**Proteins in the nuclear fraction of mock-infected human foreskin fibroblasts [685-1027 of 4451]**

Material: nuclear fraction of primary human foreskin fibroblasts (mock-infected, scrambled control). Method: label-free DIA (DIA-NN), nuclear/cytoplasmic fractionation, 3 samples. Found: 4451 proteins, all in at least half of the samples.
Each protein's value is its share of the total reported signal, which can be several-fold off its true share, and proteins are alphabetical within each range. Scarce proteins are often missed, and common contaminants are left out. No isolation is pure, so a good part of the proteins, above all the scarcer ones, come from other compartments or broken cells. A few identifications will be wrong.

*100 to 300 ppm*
GLYR1 – Cytokine-like nuclear factor N-PAC	annotated in: nucleus and chromosome
PROCR – Endothelial protein C receptor	annotated in: membrane
PSMD6 – 26S proteasome non-ATPase regulatory subunit 6
RPL24 – Large ribosomal subunit protein eL24	annotated in: cytoplasm
SLC16A3 – Monocarboxylate transporter 4	annotated in: cell membrane and basolateral cell membrane

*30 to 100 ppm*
AAAS – Aladin	annotated in: nucleus and nuclear pore complex
AATF – Protein AATF	annotated in: nucleus and nucleolus
ADH5 – Alcohol dehydrogenase class-3	annotated in: cytoplasm
ADNP – Activity-dependent neuroprotector homeobox protein	annotated in: nucleus and chromosome
AGK – Acylglycerol kinase, mitochondrial	annotated in: mitochondrion
AHCTF1 – Protein ELYS	annotated in: cytoplasm and nucleus
ANXA1 – Annexin A1	annotated in: nucleus and cytoplasm
APOOL – MICOS complex subunit MIC27	annotated in: mitochondrion
ARID1A – AT-rich interactive domain-containing protein 1A	annotated in: nucleus
ARL6IP6 – ADP-ribosylation factor-like protein 6-interacting protein 6	annotated in: nucleus
ASPH – Aspartyl/asparaginyl beta-hydroxylase	annotated in: endoplasmic reticulum and sarcoplasmic reticulum membrane
ATAD2 – ATPase family AAA domain-containing protein 2	annotated in: nucleus
ATP2A2 – Sarcoplasmic/endoplasmic reticulum calcium ATPase 2	annotated in: endoplasmic reticulum and sarcoplasmic reticulum membrane
ATP5MG – ATP synthase F(0) complex subunit g, mitochondrial	annotated in: mitochondrion
ATP6V1C1 – V-type proton ATPase subunit C 1	annotated in: cytoplasmic vesicle and secretory vesicle
BASP1 – Brain acid soluble protein 1	annotated in: cell membrane and cell projection
BCL7C – B-cell CLL/lymphoma 7 protein family member C
BMP2K – BMP-2-inducible protein kinase	annotated in: nucleus
BYSL – Bystin	annotated in: cytoplasm and nucleus
CALHM5 – Calcium homeostasis modulator protein 5	annotated in: membrane
CANX – Calnexin	annotated in: endoplasmic reticulum and mitochondrion
CAP1 – Adenylyl cyclase-associated protein 1	annotated in: cell membrane
CAPN5 – Calpain-5
CARD19 – Caspase recruitment domain-containing protein 19	annotated in: nucleus and endoplasmic reticulum
CASK – Peripheral plasma membrane protein CASK	annotated in: nucleus and cytoplasm
CBX1 – Chromobox protein homolog 1	annotated in: nucleus
CCAR1 – Cell division cycle and apoptosis regulator protein 1	annotated in: cytoplasm and perinuclear region
CCDC137 – Coiled-coil domain-containing protein 137	annotated in: chromosome
CCDC86 – Coiled-coil domain-containing protein 86	annotated in: nucleus and chromosome
CCN2 – CCN family member 2	annotated in: secreted and extracellular space
CCT3 – T-complex protein 1 subunit gamma	annotated in: cytoplasm
CCT4 – T-complex protein 1 subunit delta	annotated in: cytoplasm and melanosome
CCT8 – T-complex protein 1 subunit theta	annotated in: cytoplasm and cytoskeleton
CD47 – Leukocyte surface antigen CD47	annotated in: cell membrane
CDC40 – Pre-mRNA-processing factor 17	annotated in: nucleus
CDC42 – Cell division control protein 42 homolog	annotated in: cell membrane and cytoplasm
CDK11B – Cyclin-dependent kinase 11B	annotated in: cytoplasm and nucleus
CDK9 – Cyclin-dependent kinase 9	annotated in: nucleus and cytoplasm
CDYL – Chromodomain Y-like protein	annotated in: nucleus and chromosome
CEPT1 – Choline/ethanolaminephosphotransferase 1	annotated in: endoplasmic reticulum and nucleus
CHERP – Calcium homeostasis endoplasmic reticulum protein	annotated in: cytoplasm and perinuclear region
CLIC1 – Chloride intracellular channel protein 1	annotated in: nucleus and cytoplasm
CLTB – Clathrin light chain B	annotated in: cytoplasmic vesicle membrane and membrane
COL12A1 – Collagen alpha-1(XII) chain	annotated in: secreted and extracellular space
COQ6 – Ubiquinone biosynthesis monooxygenase COQ6, mitochondrial	annotated in: mitochondrion and Golgi
CORO1B – Coronin-1B	annotated in: cytoplasm and cytoskeleton
CORO2B – Coronin-2B	annotated in: cytoplasm and cytoskeleton
COX6C – Cytochrome c oxidase subunit 6C	annotated in: mitochondrion
CPSF1 – Cleavage and polyadenylation specificity factor subunit 1	annotated in: nucleus and nucleoplasm
CPSF2 – Cleavage and polyadenylation specificity factor subunit 2	annotated in: nucleus
CPSF3 – Cleavage and polyadenylation specificity factor subunit 3	annotated in: nucleus
CPSF4 – Cleavage and polyadenylation specificity factor subunit 4	annotated in: nucleus
CPSF7 – Cleavage and polyadenylation specificity factor subunit 7	annotated in: nucleus and cytoplasm
CSNK1A1 – Casein kinase I isoform alpha	annotated in: cytoplasm and cytoskeleton
CTBP2 – C-terminal-binding protein 2	annotated in: nucleus and synapse
CTNNA2/CTNNA1 – Catenin alpha-2	annotated in: cell membrane and cytoplasm
CTSB – Cathepsin B	annotated in: lysosome and melanosome
CTSD – Cathepsin D	annotated in: lysosome and melanosome
CYB5R3 – NADH-cytochrome b5 reductase 3	annotated in: endoplasmic reticulum and mitochondrion
DAD1 – Dolichyl-diphosphooligosaccharide--protein glycosyltransferase subunit DAD1	annotated in: endoplasmic reticulum
DAXX – Death domain-associated protein 6	annotated in: cytoplasm and nucleus
DCAF13 – DDB1- and CUL4-associated factor 13	annotated in: nucleus and nucleolus
DCAF7 – DDB1- and CUL4-associated factor 7	annotated in: cytoplasm and nucleus
DDX31 – ATP-dependent DNA helicase DDX31	annotated in: nucleus and nucleolus
DDX42 – ATP-dependent RNA helicase DDX42	annotated in: cytoplasm and nucleus
DDX52 – Probable ATP-dependent RNA helicase DDX52	annotated in: nucleus and nucleolus
DECR2 – Peroxisomal 2,4-dienoyl-CoA reductase [(3E)-enoyl-CoA-producing]	annotated in: peroxisome
DERL1 – Derlin-1	annotated in: endoplasmic reticulum
DHCR7 – 7-dehydrocholesterol reductase	annotated in: endoplasmic reticulum
DIMT1 – Dimethyladenosine transferase	annotated in: nucleus and nucleoplasm
DNAJA3 – DnaJ homolog subfamily A member 3, mitochondrial	annotated in: mitochondrion and cytoplasm
DNAJC13 – DnaJ homolog subfamily C member 13	annotated in: early endosome and early endosome membrane
DPF2 – Zinc finger protein ubi-d4	annotated in: nucleus and cytoplasm
DSTN – Destrin
DYNC1H1 – Cytoplasmic dynein 1 heavy chain 1	annotated in: cytoplasm and cytoskeleton
DYSF/MYOF – Dysferlin	annotated in: cell membrane and sarcolemma
EBP – 3-beta-hydroxysteroid-Delta(8),Delta(7)-isomerase	annotated in: endoplasmic reticulum and nucleus
EDC4 – Enhancer of mRNA-decapping protein 4	annotated in: cytoplasm and p-body
EEF1B2 – Elongation factor 1-beta
EEF1G – Elongation factor 1-gamma
EEF2 – Elongation factor 2	annotated in: cytoplasm and nucleus
EFHD2 – EF-hand domain-containing protein D2	annotated in: membrane raft
EHMT2 – Histone-lysine N-methyltransferase EHMT2	annotated in: nucleus and chromosome
EIF2S1 – Eukaryotic translation initiation factor 2 subunit 1	annotated in: cytoplasm and stress granule
EIF3A – Eukaryotic translation initiation factor 3 subunit A	annotated in: cytoplasm
EIF3E – Eukaryotic translation initiation factor 3 subunit E	annotated in: cytoplasm and nucleus
EMC1 – ER membrane protein complex subunit 1	annotated in: endoplasmic reticulum
EPB41L2 – Band 4.1-like protein 2	annotated in: cytoplasm and cytoskeleton
ERBIN – Erbin	annotated in: cell junction and hemidesmosome
EXOSC10 – Exosome complex component 10	annotated in: cytoplasm and nucleus
EXOSC2 – Exosome complex component RRP4	annotated in: cytoplasm and nucleus
EXOSC5 – Exosome complex component RRP46	annotated in: nucleus and nucleolus
EXOSC7 – Exosome complex component RRP42	annotated in: nucleus and nucleolus
EXOSC8 – Exosome complex component RRP43	annotated in: cytoplasm and nucleus
EXOSC9 – Exosome complex component RRP45	annotated in: cytoplasm and nucleus
FAP – Prolyl endopeptidase FAP	annotated in: cell surface and cell membrane
FGF2 – Fibroblast growth factor 2	annotated in: secreted and nucleus
FTL – Ferritin light chain	annotated in: cytoplasmic vesicle and autophagosome
FXR1 – RNA-binding protein FXR1	annotated in: cytoplasm and cytoplasmic ribonucleoprotein granule
FYTTD1 – UAP56-interacting factor	annotated in: nucleus and nucleoplasm
GANAB – Neutral alpha-glucosidase AB	annotated in: endoplasmic reticulum and Golgi
GATAD2B – Transcriptional repressor p66-beta	annotated in: nucleus and chromosome
GIPC1 – PDZ domain-containing protein GIPC1	annotated in: cytoplasm and membrane
GJA1 – Gap junction alpha-1 protein	annotated in: cell membrane and cell junction
GK – Glycerol kinase	annotated in: mitochondrion and nucleus
GLIPR2 – Golgi-associated plant pathogenesis-related protein 1	annotated in: Golgi
GNAI1 – Guanine nucleotide-binding protein G(i) subunit alpha-1	annotated in: nucleus and cytoplasm
GNAQ – Guanine nucleotide-binding protein G(q) subunit alpha	annotated in: cell membrane and Golgi
GNB2 – Guanine nucleotide-binding protein G(I)/G(S)/G(T) subunit beta-2	annotated in: cytoplasm and perinuclear region
GNL2 – Nucleolar GTP-binding protein 2	annotated in: nucleus and nucleolus
GOLGA2 – Golgin subfamily A member 2	annotated in: Golgi and endoplasmic reticulum
GOLGA7 – Golgin subfamily A member 7	annotated in: Golgi
GOLIM4 – Golgi integral membrane protein 4	annotated in: Golgi and endosome membrane
GPRC5A – Retinoic acid-induced protein 3	annotated in: cell membrane and cytoplasmic vesicle membrane
GPX8 – Probable glutathione peroxidase 8	annotated in: membrane
H1-1 – Histone H1.1	annotated in: nucleus and chromosome
HACD3 – Very-long-chain (3R)-3-hydroxyacyl-CoA dehydratase 3	annotated in: endoplasmic reticulum
HADHA – Trifunctional enzyme subunit alpha, mitochondrial	annotated in: mitochondrion
HADHB – Trifunctional enzyme subunit beta, mitochondrial	annotated in: mitochondrion and endoplasmic reticulum
HDAC2 – Histone deacetylase 2	annotated in: nucleus and cytoplasm
HIP1 – Huntingtin-interacting protein 1	annotated in: cytoplasm and nucleus
HLA-C – HLA class I histocompatibility antigen, C alpha chain	annotated in: cell membrane and endoplasmic reticulum
HMGA1 – High mobility group protein HMG-I/HMG-Y	annotated in: nucleus and chromosome
HSP90AA1 – Heat shock protein HSP 90-alpha	annotated in: nucleus and cytoplasm
HSPA2 – Heat shock-related 70 kDa protein 2	annotated in: cytoplasm and cytoskeleton
HSPA9 – Stress-70 protein, mitochondrial	annotated in: mitochondrion and nucleus
HTATSF1 – 17S U2 SnRNP complex component HTATSF1	annotated in: nucleus and chromosome
ICAM1 – Intercellular adhesion molecule 1	annotated in: membrane
IGF2BP2 – Insulin-like growth factor 2 mRNA-binding protein 2	annotated in: nucleus and cytoplasm
IGF2R – Cation-independent mannose-6-phosphate receptor	annotated in: Golgi and endosome membrane
INTS3 – Integrator complex subunit 3	annotated in: nucleus and cytoplasm
IQGAP1 – Ras GTPase-activating-like protein IQGAP1	annotated in: cell membrane and nucleus
ISY1 – Pre-mRNA-splicing factor ISY1 homolog	annotated in: nucleus
ITGB1 – Integrin beta-1	annotated in: cell membrane and cell projection
KANK2 – KN motif and ankyrin repeat domain-containing protein 2	annotated in: cytoplasm and mitochondrion
KDELR3 – ER lumen protein-retaining receptor 3	annotated in: endoplasmic reticulum and Golgi
KDM1A – Lysine-specific histone demethylase 1A	annotated in: nucleus and chromosome
KIRREL1 – Kin of IRRE-like protein 1	annotated in: cell membrane
KPNA2 – Importin subunit alpha-1	annotated in: cytoplasm and nucleus
LAMTOR2 – Ragulator complex protein LAMTOR2	annotated in: late endosome membrane and lysosome
LARP7 – La-related protein 7	annotated in: nucleus and nucleoplasm
LDHA – L-lactate dehydrogenase A chain	annotated in: cytoplasm
LEMD3 – Inner nuclear membrane protein Man1	annotated in: nucleus
LIN7C – Protein lin-7 homolog C	annotated in: cell membrane and basolateral cell membrane
LLPH – Protein LLP homolog	annotated in: nucleus and nucleolus
LMAN2 – Vesicular integral-membrane protein VIP36	annotated in: endoplasmic reticulum and Golgi
LRP1 – Prolow-density lipoprotein receptor-related protein 1	annotated in: cell membrane and membrane
LSM7 – U6 snRNA-associated Sm-like protein LSm7	annotated in: nucleus
MAD1L1 – Mitotic spindle assembly checkpoint protein MAD1	annotated in: nucleus and chromosome
MAN2A1 – Alpha-mannosidase 2	annotated in: Golgi
MAP1LC3A – Microtubule-associated protein 1 light chain 3 alpha	annotated in: cytoplasmic vesicle and autophagosome membrane
MBD2 – Methyl-CpG-binding domain protein 2	annotated in: nucleus and chromosome
MBNL1 – Muscleblind-like protein 1	annotated in: nucleus and cytoplasm
MCM2 – DNA replication licensing factor MCM2	annotated in: nucleus and chromosome
MCM3 – DNA replication licensing factor MCM3	annotated in: nucleus and chromosome
MCM4 – DNA replication licensing factor MCM4	annotated in: nucleus and chromosome
MCM6 – DNA replication licensing factor MCM6	annotated in: nucleus and chromosome
MCU – Calcium uniporter protein, mitochondrial	annotated in: mitochondrion
MFAP1 – Microfibrillar-associated protein 1	annotated in: nucleus
MGAT1 – Alpha-1,3-mannosyl-glycoprotein 2-beta-N-acetylglucosaminyltransferase	annotated in: Golgi and cytoplasm
MGST1 – Microsomal glutathione S-transferase 1	annotated in: endoplasmic reticulum and mitochondrion
MLF2 – Myeloid leukemia factor 2	annotated in: cytoplasm and nucleus
MPHOSPH10 – U3 small nucleolar ribonucleoprotein protein MPP10	annotated in: nucleus and nucleolus
MRE11 – Double-strand break repair protein MRE11	annotated in: nucleus and chromosome
MTA1 – Metastasis-associated protein MTA1	annotated in: nucleus and cytoplasm
MYEF2 – Myelin expression factor 2	annotated in: nucleus
MYO6 – Unconventional myosin-VI	annotated in: Golgi and nucleus
NAXE – NAD(P)H-hydrate epimerase	annotated in: mitochondrion and secreted
NCBP1 – Nuclear cap-binding protein subunit 1	annotated in: nucleus and cytoplasm
NCBP2 – Nuclear cap-binding protein subunit 2	annotated in: nucleus and cytoplasm
NCBP3 – Nuclear cap-binding protein subunit 3	annotated in: nucleus and cytoplasm
NF2 – Merlin	annotated in: cell projection and filopodium membrane
NKRF – NF-kappa-B-repressing factor	annotated in: nucleus and nucleolus
NOL10 – Nucleolar protein 10	annotated in: nucleus and nucleolus
NOL7 – U3 small nucleolar RNA-associated protein NOL7	annotated in: nucleus and nucleolus
NOP14 – Nucleolar protein 14	annotated in: nucleus and nucleolus
NOP53 – Ribosome biogenesis protein NOP53	annotated in: nucleus and nucleolus
NPM3 – Nucleoplasmin-3	annotated in: nucleus and nucleolus
NUDT21 – Cleavage and polyadenylation specificity factor subunit 5	annotated in: nucleus and cytoplasm
NUP188 – Nucleoporin NUP188	annotated in: nucleus and nuclear pore complex
NUP54 – Nucleoporin p54	annotated in: nucleus and nuclear pore complex
NUP58 – Nucleoporin p58/p45	annotated in: nucleus and nuclear pore complex
NXF1 – Nuclear RNA export factor 1	annotated in: nucleus and nucleoplasm
P4HA2 – Prolyl 4-hydroxylase subunit alpha-2	annotated in: endoplasmic reticulum
P4HB – Protein disulfide-isomerase	annotated in: endoplasmic reticulum and melanosome
PABPC4 – Polyadenylate-binding protein 4	annotated in: cytoplasm
PAF1 – RNA polymerase II-associated factor 1 homolog	annotated in: nucleus
PAG1 – Phosphoprotein associated with glycosphingolipid-enriched microdomains 1	annotated in: cell membrane
PAK1IP1 – p21-activated protein kinase-interacting protein 1	annotated in: nucleus and nucleolus
PALM2AKAP2 – PALM2-AKAP2 fusion protein	annotated in: apical cell membrane
PARN – Poly(A)-specific ribonuclease PARN	annotated in: nucleus and cytoplasm
PCNA – Proliferating cell nuclear antigen	annotated in: nucleus
PGAM1 – Phosphoglycerate mutase 1
PGRMC1 – Membrane-associated progesterone receptor component 1	annotated in: microsome membrane and smooth endoplasmic reticulum membrane
PI4KA – Phosphatidylinositol 4-kinase alpha	annotated in: cytoplasm and cell membrane
PIP4K2A – Phosphatidylinositol 5-phosphate 4-kinase type-2 alpha	annotated in: cell membrane and nucleus
PNO1 – RNA-binding protein PNO1	annotated in: nucleus and nucleolus
POLR2B – DNA-directed RNA polymerase II subunit RPB2	annotated in: nucleus
POLR2F – DNA-directed RNA polymerases I, II, and III subunit RPABC2	annotated in: nucleus and nucleolus
POLR2G – DNA-directed RNA polymerase II subunit RPB7	annotated in: nucleus
POLR2H – DNA-directed RNA polymerases I, II, and III subunit RPABC3	annotated in: nucleus and nucleolus
POP1 – Ribonucleases P/MRP protein subunit POP1	annotated in: nucleus and nucleolus
PPAN – Suppressor of SWI4 1 homolog	annotated in: nucleus and nucleolus
PPHLN1 – Periphilin-1	annotated in: nucleus and cytoplasm
PPIA – Peptidyl-prolyl cis-trans isomerase A	annotated in: cytoplasm and secreted
PPIE – Peptidyl-prolyl cis-trans isomerase E	annotated in: nucleus
PPIH – Peptidyl-prolyl cis-trans isomerase H	annotated in: nucleus and cytoplasm
PPIL1 – Peptidyl-prolyl cis-trans isomerase-like 1	annotated in: nucleus
PPP1CA – Serine/threonine-protein phosphatase PP1-alpha catalytic subunit	annotated in: cytoplasm and nucleus
PPP1CB – Serine/threonine-protein phosphatase PP1-beta catalytic subunit	annotated in: cytoplasm and nucleus
PPP1R12A – Protein phosphatase 1 regulatory subunit 12A	annotated in: cytoplasm and cytoskeleton
PPP2R1A – Serine/threonine-protein phosphatase 2A 65 kDa regulatory subunit A alpha isoform	annotated in: cytoplasm and nucleus
PPP5C – Serine/threonine-protein phosphatase 5	annotated in: nucleus and cytoplasm
PQBP1 – Polyglutamine-binding protein 1	annotated in: nucleus and cytoplasmic granule
PRDX1 – Peroxiredoxin-1	annotated in: cytoplasm and melanosome
PRDX6 – Peroxiredoxin-6	annotated in: cytoplasm and lysosome
PRPF40A – Pre-mRNA-processing factor 40 homolog A	annotated in: nucleus
PSAP – Prosaposin	annotated in: lysosome and secreted
PSMB5 – Proteasome subunit beta type-5	annotated in: cytoplasm and nucleus
PSMD4 – 26S proteasome non-ATPase regulatory subunit 4
RAB7A – Ras-related protein Rab-7a	annotated in: cytoplasmic vesicle and phagosome membrane
RAE1 – mRNA export factor RAE1	annotated in: cytoplasm and nucleus
RBBP5 – Retinoblastoma-binding protein 5	annotated in: nucleus
RBBP7 – Histone-binding protein RBBP7	annotated in: nucleus
RBFOX2 – RNA binding protein fox-1 homolog 2	annotated in: nucleus and cytoplasm
RBM10 – RNA-binding protein 10	annotated in: nucleus
RBM12B – RNA-binding protein 12B
RBM19 – Probable RNA-binding protein 19	annotated in: nucleus and nucleolus
RBM25 – RNA-binding protein 25	annotated in: nucleus and cytoplasm
RBM34 – RNA-binding protein 34	annotated in: nucleus and nucleolus
RBMS1 – RNA-binding motif, single-stranded-interacting protein 1	annotated in: nucleus
RCL1 – RNA 3'-terminal phosphate cyclase-like protein	annotated in: nucleus and nucleolus
RDX – Radixin	annotated in: cell membrane and cytoplasm
RECQL – ATP-dependent DNA helicase Q1	annotated in: nucleus
RHOC/RHOA – Rho-related GTP-binding protein RhoC	annotated in: cell membrane and cleavage furrow
RIGI – Antiviral innate immune response receptor RIG-I	annotated in: cytoplasm and cell projection
RPL10 – Large ribosomal subunit protein uL16	annotated in: cytoplasm
RPL21 – Large ribosomal subunit protein eL21	annotated in: cytoplasm and cytosol
RPL32 – Large ribosomal subunit protein eL32	annotated in: cytoplasm
RPL39 – Large ribosomal subunit protein eL39	annotated in: cytoplasm
RPLP0 – Large ribosomal subunit protein uL10	annotated in: nucleus and cytoplasm
RPN2 – Dolichyl-diphosphooligosaccharide--protein glycosyltransferase subunit 2	annotated in: endoplasmic reticulum
RPP30 – Ribonuclease P protein subunit p30	annotated in: nucleus and nucleolus
RPRD1B – Regulation of nuclear pre-mRNA domain-containing protein 1B	annotated in: nucleus
RPS15 – Small ribosomal subunit protein uS19	annotated in: cytoplasm
RPS19BP1 – Active regulator of SIRT1	annotated in: nucleus and nucleolus
RPS26 – Small ribosomal subunit protein eS26	annotated in: cytoplasm and cytosol
RPS27L – Ribosomal protein eS27-like
RRP15 – RRP15-like protein
RRP1B – Ribosomal RNA processing protein 1 homolog B	annotated in: nucleus and nucleolus
RRP7A – Ribosomal RNA-processing protein 7 homolog A	annotated in: nucleus and nucleolus
RRP8 – Ribosomal RNA-processing protein 8	annotated in: nucleus and nucleolus
RSL24D1 – Probable ribosome biogenesis protein RLP24	annotated in: nucleus and nucleolus
RTN4 – Reticulon-4	annotated in: endoplasmic reticulum and cell membrane
S100A10 – Protein S100-A10
S100A4 – Protein S100-A4	annotated in: secreted and nucleus
S100A6 – Protein S100-A6	annotated in: nucleus and cytoplasm
SART1 – U4/U6.U5 tri-snRNP-associated protein 1	annotated in: nucleus
SCARF2 – Scavenger receptor class F member 2	annotated in: membrane
SCRIB – Protein scribble homolog	annotated in: cell membrane and cell junction
SDAD1 – Protein SDA1 homolog	annotated in: nucleus and nucleolus
SEC13 – Protein SEC13 homolog	annotated in: cytoplasmic vesicle and copii-coated vesicle membrane
SEC16A – Protein transport protein Sec16A	annotated in: endoplasmic reticulum and Golgi
SEC61B – Protein transport protein Sec61 subunit beta	annotated in: endoplasmic reticulum
SF1 – Splicing factor 1	annotated in: nucleus
SH3BGRL3 – SH3 domain-binding glutamic acid-rich-like protein 3	annotated in: cytoplasm and cytosol
SIN3A – Paired amphipathic helix protein Sin3a	annotated in: nucleus and nucleolus
SKP1 – S-phase kinase-associated protein 1
SLC25A1 – Tricarboxylate transport protein, mitochondrial	annotated in: mitochondrion
SLC25A24 – Mitochondrial adenyl nucleotide antiporter SLC25A24	annotated in: mitochondrion
SLC25A5 – ADP/ATP translocase 2	annotated in: mitochondrion and membrane
SLC25A6 – ADP/ATP translocase 3	annotated in: mitochondrion and membrane
SLC35E1 – Solute carrier family 35 member E1	annotated in: membrane
SLC3A2 – Amino acid transporter heavy chain SLC3A2	annotated in: apical cell membrane and cell membrane
SLX9 – Ribosome biogenesis protein SLX9 homolog	annotated in: nucleus and nucleolus
SMARCA4 – SWI/SNF-related matrix-associated actin-dependent regulator of chromatin subfamily A member 4	annotated in: nucleus
SMARCC1 – SWI/SNF complex subunit SMARCC1	annotated in: nucleus and cytoplasm
SMARCC2 – SWI/SNF complex subunit SMARCC2	annotated in: nucleus
SMARCD2 – SWI/SNF-related matrix-associated actin-dependent regulator of chromatin subfamily D member 2	annotated in: nucleus
SMARCE1 – SWI/SNF-related matrix-associated actin-dependent regulator of chromatin subfamily E member 1	annotated in: nucleus
SORBS3 – Vinexin	annotated in: cell junction and cytoplasm
SPCS2 – Signal peptidase complex subunit 2	annotated in: endoplasmic reticulum
SPCS3 – Signal peptidase complex subunit 3	annotated in: endoplasmic reticulum
SPTBN2/SPTBN1 – Spectrin beta chain, non-erythrocytic 2	annotated in: cytoplasm and cytoskeleton
SSPN – Sarcospan	annotated in: cell membrane and sarcolemma
STING1 – Stimulator of interferon genes protein	annotated in: endoplasmic reticulum and cytoplasm
STUB1 – E3 ubiquitin-protein ligase CHIP	annotated in: cytoplasm and nucleus
SUGP2 – SURP and G-patch domain-containing protein 2	annotated in: nucleus
SUPT5H – Transcription elongation factor SPT5	annotated in: nucleus
SUPT6H – Transcription elongation factor SPT6	annotated in: nucleus
SVIL – Supervillin	annotated in: cell membrane and cytoplasm
SYMPK – Symplekin	annotated in: cytoplasm and cytoskeleton
TAF5 – Transcription initiation factor TFIID subunit 5	annotated in: nucleus
TAGLN2 – Transgelin-2
TASOR – Protein TASOR	annotated in: nucleus and chromosome
TECR – Very-long-chain enoyl-CoA reductase	annotated in: endoplasmic reticulum
THOC1 – THO complex subunit 1	annotated in: nucleus and nucleoplasm
TIMP3 – Metalloproteinase inhibitor 3	annotated in: secreted and extracellular space
TLN2 – Talin-2	annotated in: cytoplasm and cell junction
TM7SF2 – Delta(14)-sterol reductase TM7SF2	annotated in: microsome membrane and endoplasmic reticulum
TM9SF1 – Transmembrane 9 superfamily member 1	annotated in: lysosome and cytoplasmic vesicle
TMEM109 – Voltage-gated monoatomic cation channel TMEM109	annotated in: nucleus and endoplasmic reticulum
TMEM165 – Putative divalent cation/proton antiporter TMEM165	annotated in: Golgi
TMEM201 – Transmembrane protein 201	annotated in: nucleus and cytoplasm
TMEM30A – Cell cycle control protein 50A	annotated in: membrane and cell membrane
TOMM22 – Mitochondrial import receptor subunit TOM22 homolog	annotated in: mitochondrion
TOMM40 – Mitochondrial import receptor subunit TOM40 homolog	annotated in: mitochondrion
TOMM70 – Mitochondrial import receptor subunit TOM70	annotated in: mitochondrion
TOP2A – DNA topoisomerase 2-alpha	annotated in: cytoplasm and nucleus
TSPYL1 – Testis-specific Y-encoded-like protein 1	annotated in: nucleus and nucleolus
TUBAL3/TUBA4A/TUBA1C/… – Tubulin alpha chain-like 3	annotated in: cytoplasm and cytoskeleton
TXN – Thioredoxin	annotated in: nucleus and cytoplasm
U2SURP – U2 snRNP-associated SURP motif-containing protein	annotated in: nucleus
UBE2I – SUMO-conjugating enzyme UBC9	annotated in: nucleus and cytoplasm
UBTF – Nucleolar transcription factor 1	annotated in: nucleus and nucleolus
UPF1 – Regulator of nonsense transcripts 1	annotated in: cytoplasm and p-body
USP42 – Ubiquitin carboxyl-terminal hydrolase 42
UTP14A – U3 small nucleolar RNA-associated protein 14 homolog A	annotated in: nucleus and nucleolus
UTP14C/UTP14A – U3 small nucleolar RNA-associated protein 14 homolog C	annotated in: nucleus and nucleolus
UTP15 – U3 small nucleolar RNA-associated protein 15 homolog	annotated in: nucleus and nucleolus
UTP20 – Small subunit processome component 20 homolog	annotated in: nucleus and nucleolus
UTP6 – U3 small nucleolar RNA-associated protein 6 homolog	annotated in: nucleus and nucleolus
WBP11 – WW domain-binding protein 11	annotated in: nucleus and cytoplasm
WDR3 – WD repeat-containing protein 3	annotated in: nucleus and nucleolus
WDR33 – pre-mRNA 3' end processing protein WDR33	annotated in: nucleus
WDR74 – WD repeat-containing protein 74	annotated in: nucleus and nucleolus
WDR75 – WD repeat-containing protein 75	annotated in: nucleus and nucleolus
XPNPEP3 – Xaa-Pro aminopeptidase 3	annotated in: mitochondrion and cytoplasm
YBX3 – Y-box-binding protein 3	annotated in: cytoplasm and nucleus
YTHDC1 – YTH domain-containing protein 1	annotated in: nucleus
YWHAE – 14-3-3 protein epsilon	annotated in: nucleus and cytoplasm
YWHAQ – 14-3-3 protein theta	annotated in: cytoplasm
ZC3H11A – Zinc finger CCCH domain-containing protein 11A	annotated in: nucleus
ZC3H18 – Zinc finger CCCH domain-containing protein 18	annotated in: nucleus
ZC3HC1 – Zinc finger C3HC-type protein 1	annotated in: nucleus
ZDHHC5 – Palmitoyltransferase ZDHHC5	annotated in: cell membrane and synapse
ZNF512 – Zinc finger protein 512	annotated in: nucleus
ZNF638 – Zinc finger protein 638	annotated in: nucleus